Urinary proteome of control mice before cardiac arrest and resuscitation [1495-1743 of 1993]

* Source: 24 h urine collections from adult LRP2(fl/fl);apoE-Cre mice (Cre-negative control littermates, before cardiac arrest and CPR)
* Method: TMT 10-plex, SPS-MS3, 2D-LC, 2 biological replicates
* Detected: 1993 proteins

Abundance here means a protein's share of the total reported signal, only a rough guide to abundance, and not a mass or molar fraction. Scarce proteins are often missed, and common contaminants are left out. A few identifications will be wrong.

DnaJ homolog subfamily A member 1 (Dnaja1): 1.5 ppm; Selenocysteine lyase (Scly): 1.5 ppm; Mth938 domain-containing protein (Aamdc): 1.5 ppm; Neogenin (Neo1): 1.5 ppm; Transcription factor BTF3 homolog 4 (Btf3l4): 1.4 ppm; Cadherin-17 (Cdh17): 1.4 ppm; Ubiquitin carboxyl-terminal hydrolase isozyme L1 (Uchl1): 1.4 ppm; Adenosine 5'-monophosphoramidase HINT2 (Hint2): 1.4 ppm; Phenylalanine--tRNA ligase beta subunit (Farsb): 1.4 ppm.
Polypeptide N-acetylgalactosaminyltransferase 11 (Galnt11): 1.4 ppm; Syntaxin-12 (Stx12): 1.4 ppm; Mucin-2 (Muc2): 1.4 ppm; Acyl-coenzyme A synthetase ACSM3, mitochondrial (Acsm3): 1.4 ppm; Protein S100-A10 (S100a10): 1.4 ppm; T-complex protein 1 subunit theta (Cct8): 1.4 ppm; F-actin-capping protein subunit beta (Capzb): 1.4 ppm; 28 kDa heat- and acid-stable phosphoprotein (Pdap1): 1.4 ppm; UDP-GlcNAc:betaGal beta-1,3-N-acetylglucosaminyltransferase 7 (B3gnt7): 1.4 ppm.
Signal peptide, CUB and EGF-like domain-containing protein 1 (Scube1): 1.4 ppm; Nucleolin (Ncl): 1.4 ppm; ATP synthase F(1) complex subunit delta, mitochondrial (Atp5f1d): 1.4 ppm; Seizure 6-like protein 2 (Sez6l2): 1.4 ppm; Transcriptional activator protein Pur-alpha (Pura): 1.4 ppm; Beta-defensin 50 (Defb50): 1.4 ppm; SERPINE1 mRNA-binding protein 1 (Serbp1): 1.4 ppm; Oxytocin-neurophysin 1 (Oxt): 1.4 ppm; Protein SGT1 homolog (Sugt1): 1.4 ppm.
Thioredoxin-like protein 1 (Txnl1): 1.4 ppm; Tubulin-folding cofactor B (Tbcb): 1.3 ppm; Syntaxin-7 (Stx7): 1.3 ppm; Heat shock protein beta-1 (Hspb1): 1.3 ppm; Beta-enolase (Eno3): 1.3 ppm; Proteasome subunit beta type-3 (Psmb3): 1.3 ppm; T-complex protein 1 subunit eta (Cct7): 1.3 ppm; Small ribosomal subunit protein uS10 (Rps20): 1.3 ppm; Lamin-B1 (Lmnb1): 1.3 ppm.
Protein disulfide isomerase Creld2 (Creld2): 1.3 ppm; Protein FAM3D (Fam3d): 1.3 ppm; Four and a half LIM domains protein 3 (Fhl3): 1.3 ppm; Trem-like transcript 1 protein (Treml1): 1.3 ppm; Phosphatidylinositol 4,5-bisphosphate 3-kinase catalytic subunit beta isoform (Pik3cb): 1.3 ppm; Ig heavy chain V region 102 (P01750): 1.3 ppm; Y-box-binding protein 1 (Ybx1): 1.3 ppm; T-complex protein 1 subunit gamma (Cct3): 1.3 ppm; Proteasome subunit alpha type-7 (Psma7): 1.3 ppm.
Puromycin-sensitive aminopeptidase (Npepps): 1.3 ppm; Ubiquitin-conjugating enzyme E2 variant 2 (Ube2v2): 1.3 ppm; T-complex protein 1 subunit beta (Cct2): 1.3 ppm; Myosin-14 (Myh14): 1.3 ppm; Uncharacterized protein C12orf60 homolog (Q810N5): 1.3 ppm; Galectin-2 (Lgals2): 1.3 ppm; Ras-related C3 botulinum toxin substrate 1 (Rac1): 1.3 ppm; Cytochrome c oxidase copper chaperone (Cox17): 1.3 ppm; Heterogeneous nuclear ribonucleoprotein A3 (Hnrnpa3): 1.2 ppm.
Cytochrome b-c1 complex subunit 6, mitochondrial (Uqcrh): 1.2 ppm; Actin-related protein 2 (Actr2): 1.2 ppm; NADH dehydrogenase [ubiquinone] 1 beta subcomplex subunit 9 (Ndufb9): 1.2 ppm; Ras-related protein Rab-2A (Rab2a): 1.2 ppm; Myocardin (Myocd): 1.2 ppm; Cysteine and glycine-rich protein 3 (Csrp3): 1.2 ppm; Gamma-glutamylaminecyclotransferase (Ggact): 1.2 ppm; Protein kinase C and casein kinase substrate in neurons protein 1 (Pacsin1): 1.2 ppm; Acyl-coenzyme A thioesterase 2, mitochondrial (Acot2): 1.2 ppm.
Putative hydrolase DDAH2 (Ddah2): 1.2 ppm; Citramalyl-CoA lyase, mitochondrial (Clybl): 1.2 ppm; PDZ and LIM domain protein 3 (Pdlim3): 1.2 ppm; Myotrophin (Mtpn): 1.2 ppm; Glycerol-3-phosphate dehydrogenase 1-like protein (Gpd1l): 1.2 ppm; V-type proton ATPase subunit G 1 (Atp6v1g1): 1.2 ppm; Sorting nexin-6 (Snx6): 1.2 ppm; Phosphopantothenate--cysteine ligase (Ppcs): 1.2 ppm; Poly(U)-binding-splicing factor PUF60 (Puf60): 1.2 ppm.
Gastrokine-2 (Gkn2): 1.2 ppm; Immediate early response gene 2 protein (Ier2): 1.2 ppm; CWF19-like protein 1 (Cwf19l1): 1.2 ppm; DnaJ homolog subfamily B member 11 (Dnajb11): 1.2 ppm; Small ribosomal subunit protein eS10 (Rps10): 1.2 ppm; Enoyl-[acyl-carrier-protein] reductase, mitochondrial (Mecr): 1.2 ppm; Heterogeneous nuclear ribonucleoproteins A2/B1 (Hnrnpa2b1): 1.1 ppm; Molybdopterin synthase sulfur carrier subunit (Mocs2): 1.1 ppm; Sorting nexin-12 (Snx12): 1.1 ppm.
26S proteasome non-ATPase regulatory subunit 14 (Psmd14): 1.1 ppm; Zinc finger protein 292 (Zfp292): 1.1 ppm; Ig heavy chain V region MOPC 21 (P01783): 1.1 ppm; Ubiquitin-conjugating enzyme E2 variant 1 (Ube2v1): 1.1 ppm; Agrin (Agrn): 1.1 ppm; NSFL1 cofactor p47 (Nsfl1c): 1.1 ppm; Endothelial protein C receptor (Procr): 1.1 ppm; Pyrroline-5-carboxylate reductase 3 (Pycr3): 1.1 ppm; NADH dehydrogenase [ubiquinone] 1 subunit C2 (Ndufc2): 1.1 ppm.
High affinity cAMP-specific and IBMX-insensitive 3',5'-cyclic phosphodiesterase 8B (Pde8b): 1.1 ppm; RNA-binding protein 12B-B (Rbm12b2): 1.1 ppm; Galectin-9 (Lgals9): 1.1 ppm; Keratin, type I cytoskeletal 20 (Krt20): 1.1 ppm; Insulin-like growth factor-binding protein complex acid labile subunit (Igfals): 1.1 ppm; Collagen alpha-1(VI) chain (Col6a1): 1.1 ppm; Epidermal growth factor receptor kinase substrate 8-like protein 2 (Eps8l2): 1.1 ppm; Disks large homolog 1 (Dlg1): 1.1 ppm; WAP four-disulfide core domain protein 18 (Wfdc18): 1.1 ppm.
Dynein regulatory complex subunit 2 (Ccdc65): 1.1 ppm; Alanine--glyoxylate aminotransferase 2, mitochondrial (Agxt2): 1.1 ppm; Multidrug and toxin extrusion protein 1 (Slc47a1): 1.1 ppm; Src substrate cortactin (Cttn): 1.1 ppm; Fibroblast growth factor receptor 1 (Fgfr1): 1.1 ppm; Osteoclast-stimulating factor 1 (Ostf1): 1.1 ppm; Platelet-activating factor acetylhydrolase IB subunit beta (Pafah1b1): 1 ppm; Vimentin (Vim): 1 ppm; Myosin-7B (Myh7b): 1 ppm.
Selenoprotein M (Selenom): 1 ppm; Large ribosomal subunit protein P1 (Rplp1): 1 ppm; Myosin light chain 1/3, skeletal muscle isoform (Myl1): 1 ppm; Programmed cell death protein 5 (Pdcd5): 1 ppm; NK-tumor recognition protein (Nktr): 1 ppm; Tubulin-specific chaperone A (Tbca): 1 ppm; Elongin-B (Elob): 1 ppm; Selenide, water dikinase 2 (Sephs2): 1 ppm; Asparagine--tRNA ligase, cytoplasmic (Nars1): 1 ppm.
Bifunctional phosphoribosylaminoimidazole carboxylase/phosphoribosylaminoimidazole succinocarboxamide synthetase (Paics): 1 ppm; Membrane-associated progesterone receptor component 1 (Pgrmc1): 1 ppm; Cytospin-A (Specc1l): 1 ppm; Hemicentin-2 (Hmcn2): 0.99 ppm; Complement C1r-B subcomponent (C1rb): 0.99 ppm; Eukaryotic translation initiation factor 2A (Eif2a): 0.98 ppm; Transcription intermediary factor 1-alpha (Trim24): 0.98 ppm; Ephrin type-B receptor 6 (Ephb6): 0.97 ppm; Triggering receptor expressed on myeloid cells 2 (Trem2): 0.96 ppm.
Methylglutaconyl-CoA hydratase, mitochondrial (Auh): 0.96 ppm; Microtubule-associated protein RP/EB family member 1 (Mapre1): 0.95 ppm; Resistin-like beta (Retnlb): 0.95 ppm; Leucine-rich repeat and calponin homology domain-containing protein 1 (Lrch1): 0.95 ppm; Serine/arginine-rich splicing factor 1 (Srsf1): 0.94 ppm; AP-1 complex subunit sigma-1A (Ap1s1): 0.94 ppm; Apolipoprotein C-III (Apoc3): 0.94 ppm; ATP synthase peripheral stalk subunit b, mitochondrial (Atp5pb): 0.93 ppm; Platelet factor 4 (Pf4): 0.92 ppm.
WAP four-disulfide core domain protein 3 (Wfdc3): 0.92 ppm; Meiosis-specific kinetochore protein (Meikin): 0.92 ppm; UPF0764 protein C16orf89 homolog (Q3UST5): 0.92 ppm; Organic anion transporter 3 (Slc22a8): 0.92 ppm; Protein amnionless (Amn): 0.92 ppm; Eukaryotic translation initiation factor 1b (Eif1b): 0.92 ppm; AP-2 complex subunit mu (Ap2m1): 0.91 ppm; Eukaryotic translation initiation factor 2 subunit 1 (Eif2s1): 0.91 ppm; Sodium/glucose cotransporter 4 (Slc5a9): 0.9 ppm.
FGGY carbohydrate kinase domain-containing protein (Fggy): 0.89 ppm; Tubulin alpha-4A chain (Tuba4a): 0.89 ppm; Nectin-1 (Nectin1): 0.88 ppm; Twinfilin-2 (Twf2): 0.88 ppm; Collagen alpha-1(IX) chain (Col9a1): 0.87 ppm; Zinc finger ZZ-type and EF-hand domain-containing protein 1 (Zzef1): 0.87 ppm; Hemojuvelin (Hjv): 0.87 ppm; Beta-2-syntrophin (Sntb2): 0.87 ppm; Beta-actin-like protein 2 (Actbl2): 0.86 ppm.
Apoptosis regulator BAX (Bax): 0.86 ppm; NADH dehydrogenase [ubiquinone] 1 alpha subcomplex subunit 9, mitochondrial (Ndufa9): 0.85 ppm; Ecto-ADP-ribosyltransferase 3 (Art3): 0.85 ppm; Heterogeneous nuclear ribonucleoprotein A1 (Hnrnpa1): 0.85 ppm; Tetratricopeptide repeat protein 38 (Ttc38): 0.85 ppm; Nuclear receptor subfamily 1 group D member 2 (Nr1d2): 0.84 ppm; Proteasome subunit beta type-6 (Psmb6): 0.83 ppm; Receptor-type tyrosine-protein phosphatase S (Ptprs): 0.82 ppm; Signal peptide, CUB and EGF-like domain-containing protein 2 (Scube2): 0.82 ppm.
26S proteasome non-ATPase regulatory subunit 9 (Psmd9): 0.81 ppm; Collagen alpha-2(XI) chain (Col11a2): 0.81 ppm; FAD-linked sulfhydryl oxidase ALR (Gfer): 0.8 ppm; Mucin-6 (Muc6): 0.8 ppm; S-methyl-5'-thioadenosine phosphorylase (Mtap): 0.8 ppm; Prepronociceptin (Pnoc): 0.8 ppm; Ras GTPase-activating-like protein IQGAP2 (Iqgap2): 0.8 ppm; Large ribosomal subunit protein eL19 (Rpl19): 0.8 ppm; V-type proton ATPase 116 kDa subunit a 4 (Atp6v0a4): 0.79 ppm.
Fucose mutarotase (Fuom): 0.79 ppm; D-glutamate cyclase, mitochondrial (Dglucy): 0.79 ppm; UTP--glucose-1-phosphate uridylyltransferase (Ugp2): 0.78 ppm; Ras-specific guanine nucleotide-releasing factor 1 (Rasgrf1): 0.78 ppm; Ubiquitin carboxyl-terminal hydrolase isozyme L3 (Uchl3): 0.78 ppm; Layilin (Layn): 0.76 ppm; Guanylate kinase (Guk1): 0.76 ppm; Protein RD3 (Rd3): 0.76 ppm; NADH dehydrogenase [ubiquinone] 1 alpha subcomplex subunit 12 (Ndufa12): 0.75 ppm.
Ras-related protein Rab-11B (Rab11b): 0.75 ppm; Coiled-coil domain-containing protein 154 (Ccdc154): 0.74 ppm; Folate receptor beta (Folr2): 0.74 ppm; Fibromodulin (Fmod): 0.73 ppm; Peroxiredoxin-like 2A (Prxl2a): 0.73 ppm; Isocitrate dehydrogenase [NAD] subunit alpha, mitochondrial (Idh3a): 0.73 ppm; Thy-1 membrane glycoprotein (Thy1): 0.73 ppm; Splicing factor U2AF 65 kDa subunit (U2af2): 0.73 ppm; Protein phosphatase 1 regulatory subunit 7 (Ppp1r7): 0.72 ppm.
Inosine triphosphate pyrophosphatase (Itpa): 0.71 ppm; Disintegrin and metalloproteinase domain-containing protein 15 (Adam15): 0.7 ppm; Dapper homolog 2 (Dact2): 0.7 ppm; RNA-binding protein EWS (Ewsr1): 0.7 ppm; Peptide-N(4)-(N-acetyl-beta-glucosaminyl)asparagine amidase (Ngly1): 0.69 ppm; Hypoxia up-regulated protein 1 (Hyou1): 0.68 ppm; Glutaminyl-peptide cyclotransferase (Qpct): 0.68 ppm; Ig kappa chain V-V region HP 124E1 (P01647): 0.68 ppm; Mucin-13 (Muc13): 0.68 ppm.
Beta-1,3-N-acetylglucosaminyltransferase lunatic fringe (Lfng): 0.68 ppm; Eosinophil cationic protein 2 (Ear2): 0.68 ppm; Trans-1,2-dihydrobenzene-1,2-diol dehydrogenase (Dhdh): 0.68 ppm; von Willebrand factor A domain-containing protein 5A (Vwa5a): 0.68 ppm; Complement C1r subcomponent-like protein (C1rl): 0.68 ppm; Large ribosomal subunit protein eL34 (Rpl34): 0.67 ppm; Cytochrome b-c1 complex subunit 8 (Uqcrq): 0.67 ppm; Hydroxysteroid dehydrogenase-like protein 2 (Hsdl2): 0.67 ppm; Tether containing UBX domain for GLUT4 (Aspscr1): 0.67 ppm.
Ribosyldihydronicotinamide dehydrogenase [quinone] (Nqo2): 0.67 ppm; Cullin-associated NEDD8-dissociated protein 1 (Cand1): 0.67 ppm; Myosin-1 (Myh1): 0.67 ppm; Ig kappa chain V-III region MOPC 63 (P01661): 0.67 ppm; Large ribosomal subunit protein eL37 (Rpl37): 0.67 ppm; Heme-binding protein 1 (Hebp1): 0.66 ppm; NADH dehydrogenase [ubiquinone] 1 alpha subcomplex subunit 6 (Ndufa6): 0.65 ppm; Phospholysine phosphohistidine inorganic pyrophosphate phosphatase (Lhpp): 0.65 ppm; Small ribosomal subunit protein eS26 (Rps26): 0.65 ppm.
Sulfotransferase 1C2 (Sult1c2): 0.65 ppm; Eukaryotic peptide chain release factor subunit 1 (Etf1): 0.65 ppm; High mobility group protein B1 (Hmgb1): 0.65 ppm; Mitochondrial pyruvate carrier 1 (Mpc1): 0.64 ppm; Propionyl-CoA carboxylase beta chain, mitochondrial (Pccb): 0.63 ppm; Deoxyribonuclease-2-alpha (Dnase2): 0.63 ppm; Cell cycle and apoptosis regulator protein 2 (Ccar2): 0.63 ppm; SPARC-like protein 1 (Sparcl1): 0.63 ppm; Ras-related protein Rab-18 (Rab18): 0.63 ppm.
Thiamine-triphosphatase (Thtpa): 0.62 ppm; Coatomer subunit beta (Copb1): 0.62 ppm; Protein canopy homolog 2 (Cnpy2): 0.62 ppm; Kin of IRRE-like protein 1 (Kirrel1): 0.62 ppm; Ubiquitin-like protein NEDD8 (Nedd8): 0.62 ppm; Cordon-bleu protein-like 1 (Cobll1): 0.61 ppm; Rho-related GTP-binding protein RhoG (Rhog): 0.61 ppm; Large ribosomal subunit protein eL13 (Rpl13): 0.61 ppm; Kunitz-type protease inhibitor 2 (Spint2): 0.61 ppm.
Delta(14)-sterol reductase LBR (Lbr): 0.61 ppm; 2-aminoethanethiol dioxygenase (Ado): 0.61 ppm; Receptor-interacting serine/threonine-protein kinase 1 (Ripk1): 0.6 ppm; Reticulon-3 (Rtn3): 0.6 ppm; Septin-14 (Septin14): 0.6 ppm; Synaptonemal complex protein 2 (Sycp2): 0.6 ppm; Sorting nexin-9 (Snx9): 0.6 ppm; 1,5-anhydro-D-fructose reductase (Akr1e2): 0.6 ppm; Alpha-actinin-1 (Actn1): 0.6 ppm.
Small ribosomal subunit protein uS14 (Rps29): 0.59 ppm; Glucosamine 6-phosphate N-acetyltransferase (Gnpnat1): 0.59 ppm; NADH dehydrogenase [ubiquinone] 1 beta subcomplex subunit 4 (Ndufb4): 0.59 ppm; ADP/ATP translocase 1 (Slc25a4): 0.59 ppm; Isochorismatase domain-containing protein 1 (Isoc1): 0.58 ppm; Galactokinase (Galk1): 0.58 ppm.